== Bacillus subtilis yvbJ (Uncharacterized membrane protein YvbJ) [O32247] ==

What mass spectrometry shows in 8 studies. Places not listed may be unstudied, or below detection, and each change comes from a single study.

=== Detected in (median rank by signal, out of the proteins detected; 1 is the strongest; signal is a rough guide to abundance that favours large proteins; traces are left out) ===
- pellicle biofilm; no. 510 of 2500 (1 study)
- cultured cells; no. 610 of 1700 (6 studies, 390 to 800)

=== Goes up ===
- subtilin-induced IsaA production (2 h) vs non-induced — cytosolic fraction of Bacillus subtilis 168 carrying pRAG3::isaA grown in LB medium — quantified only in IsaA induced (n=3)

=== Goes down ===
- 3% ethanol (60 min) vs untreated — Bacillus subtilis PY79 wild-type cells — 1.6-fold (n=3)
- 3% ethanol (60 min) vs untreated, in stressosome deletion strain — Bacillus subtilis PY79 cells with clean deletion of rsbRA-rsbS and all other stressosome components — 1.8-fold (n=3)
- 3% ethanol (60 min) vs untreated, in rsbRA/rsbS stop-codon strain — Bacillus subtilis PY79 cells with stop codons in rsbRA and rsbS and deletion of other stressosome components — 2-fold (n=3)
- ymcA deletion vs wild type, late exponential phase — Bacillus subtilis 168 cells grown in LB — 1.7-fold (n=4)
- 20 h vs 8 h of biofilm growth — pellicle biofilm of Bacillus subtilis NCIB 3610 — 1.6-fold (n=3)
- 32 h vs 8 h of biofilm growth — pellicle biofilm of Bacillus subtilis NCIB 3610 — 1.7-fold (n=3)